## CELE_F13H10.8 – Small subunit of serine palmitoyltransferase, Caenorhabditis elegans

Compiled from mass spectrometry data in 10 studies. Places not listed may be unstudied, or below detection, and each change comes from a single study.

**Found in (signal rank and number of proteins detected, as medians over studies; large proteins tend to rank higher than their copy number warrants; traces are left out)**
- larva — no. 1400 of 3300 (1 study)
- whole body — no. 1800 of 5100 (3 studies, 1500 to 2500)
- whole organism — no. 2500 of 4500 (4 studies, 1700 to 3200)

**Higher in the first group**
- L3 larvae (exiting dauer) vs dauer larvae, in whole daf-2(e1370) mutant Caenorhabditis elegans larvae: 8.9× (n=3)

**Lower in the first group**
- added Sip1 vs no added chaperone, in insoluble fraction of lysate from non-synchronized hsp-17 deletion Caenorhabditis elegans heated at 37 °C: 2.4× (n=4)
- day 15 vs day 1 of adulthood, wild type, in whole adult C. elegans worms: 2.9× (n=4)
- adult day 12 vs adult day 2, both control RNAi, in whole adult Caenorhabditis elegans worms fed E. coli HT115: 3.3× (n=5)
- vhl-1(ok161) mutant vs wild type, in young adult Caenorhabditis elegans worms: quantified only in wild type (n=3)
- cisplatin (300 ug/ml, 6 h) vs untreated, in sek-1 mutants, in 1-day-old adult Caenorhabditis elegans sek-1 mutant worms: 1.3× (n=4)